Required for meiotic nuclear division 1 homolog (Rmnd1), Rattus norvegicus

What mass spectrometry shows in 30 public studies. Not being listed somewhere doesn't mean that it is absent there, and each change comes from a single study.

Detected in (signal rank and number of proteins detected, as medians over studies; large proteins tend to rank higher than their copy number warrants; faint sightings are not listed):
• kidney tubules — rank 1500 of 5900 (1 study)
• primary hepatocytes — rank 1000 of 2200 (1 study)
• spinal cord — rank 1900 of 6700 (2 studies, 1500 to 2300)
• liver — rank 1700 of 3700 (7 studies, 990 to 2300)
• glomerulus — rank 2300 of 6200 (1 study)
• nucleus accumbens — rank 2300 of 5900 (2 studies, 1700 to 2900)
• cerebral cortex — rank 1900 of 3900 (1 study)
• kidney — rank 3200 of 7300 (3 studies, 1900 to 3400)
• hippocampus — rank 3200 of 6800 (4 studies, 2900 to 3400)
• brain — rank 3000 of 5700 (2 studies, 2300 to 3800)
• heart — rank 3000 of 5700 (2 studies, 2600 to 3500)
• frontal cortex — rank 3300 of 5800 (2 studies)
• atrial cardiomyocytes — rank 3000 of 4400 (1 study)
• INS-1E cells — rank 4900 of 10000 (1 study)
• cultured neuronal cells — rank 4000 of 6300 (1 study)
• heart primordium — rank 4600 of 7200 (1 study)
• primitive heart tube — rank 4800 of 7100 (1 study)

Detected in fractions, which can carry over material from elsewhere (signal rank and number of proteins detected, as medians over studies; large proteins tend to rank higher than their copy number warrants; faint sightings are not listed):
• INS-1E cells, nucleus — rank 1400 of 9300 (1 study)

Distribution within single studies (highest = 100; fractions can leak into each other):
• fractions of INS-1E cells: nucleus 100, whole 10, membranes 8

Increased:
• 3 days of differentiation vs undifferentiated myoblasts [membrane-enriched fraction of rat L6 myoblast cell line differentiated into myotubes]: 1.7-fold (n=3)
• 7-day myotubes vs undifferentiated myoblasts [membrane-enriched fraction of rat L6 myoblast cell line differentiated into myotubes]: 2.2-fold (n=3)

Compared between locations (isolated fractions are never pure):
• nucleus vs total lysate [Rattus norvegicus INS-1E cells]: 9.4-fold higher (n=3)
• tubules vs glomeruli, after ex vivo perifusion [Rattus norvegicus]: 2-fold higher (n=3)